lec-9 – Galectin, Caenorhabditis elegans

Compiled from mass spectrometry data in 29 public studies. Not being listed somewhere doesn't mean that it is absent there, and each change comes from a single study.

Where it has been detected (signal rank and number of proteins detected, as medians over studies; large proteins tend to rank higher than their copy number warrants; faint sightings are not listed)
• larva	rank 220 of 3300 (1 study)
• dauer larva	rank 330 of 3100 (1 study)
• intestine	rank 340 of 2100 (1 study)
• adult worm	rank 400 of 2100 (1 study)
• L4 larva	rank 370 of 1700 (1 study)
• whole worm	rank 400 of 1400 (1 study)
• whole body	rank 630 of 3300 (8 studies, middle half 530 to 810)
• gonad	rank 560 of 2500 (1 study)
• young adult	rank 740 of 3000 (4 studies, 470 to 2400)
• whole organism	rank 930 of 4100 (6 studies, 300 to 1900)
• whole animal	rank 1100 of 4700 (4 studies, 400 to 1900)

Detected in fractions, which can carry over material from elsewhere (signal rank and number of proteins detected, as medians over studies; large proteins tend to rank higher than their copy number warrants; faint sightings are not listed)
• whole-animal lysate, soluble fraction	rank 310 of 4000 (1 study)
• whole animal, insoluble fraction	rank 880 of 3900 (1 study)

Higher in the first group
• single whole adult Caenorhabditis elegans worms | adult day 5 vs adult day 1 | 3.6-fold (n=11)
• whole daf-2(e1370) mutant Caenorhabditis elegans larvae | L3 larvae (exiting dauer) vs dauer larvae | 1.7-fold (n=3)
• insoluble fraction of lysate from non-synchronized hsp-17 deletion Caenorhabditis elegans heated at 37 °C | added Sip1 vs no added chaperone | 7.7-fold (n=4)
• whole adult C. elegans worms | daf-2(e1370) vs wild type, both at day 15 of adulthood | 2.3-fold (n=4)

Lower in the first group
• single whole adult Caenorhabditis elegans worms | adult day 10 vs adult day 5 | 5.1-fold (n=10)
• insoluble protein aggregates from Caenorhabditis elegans | day 6 vs day 0, wild type | 1.7-fold (n=3)
• whole adult C. elegans worms | day 15 vs day 1 of adulthood, wild type | 2.2-fold (n=4)
• whole adult Caenorhabditis elegans worms fed E. coli HT115 | tif-1A RNAi vs control RNAi at adult day 12 | 1.6-fold (n=5)
• whole adult Caenorhabditis elegans worms fed E. coli HT115 | ncl-1 RNAi vs control RNAi at adult day 2 | 1.6-fold (n=5)
• whole adult Caenorhabditis elegans worms fed E. coli HT115 | ncl-1 RNAi vs control RNAi at adult day 6 | 1.7-fold (n=5)
• whole adult Caenorhabditis elegans worms fed E. coli HT115 | ncl-1 RNAi vs control RNAi at adult day 12 | 1.9-fold (n=5)
• whole 4-day-old adult Caenorhabditis elegans EG1285 unc-47p::GFP GABAergic reporter worms | 200 µg/mL silica nanoparticles vs water mock control | 2.2-fold (n=6)

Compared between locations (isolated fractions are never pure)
• Caenorhabditis elegans | gonad vs intestine, single-worm tissue | 2.3-fold lower (n=6)
• Caenorhabditis elegans | gonad vs intestine, tissue pooled from five worms | 3.2-fold lower (n=4)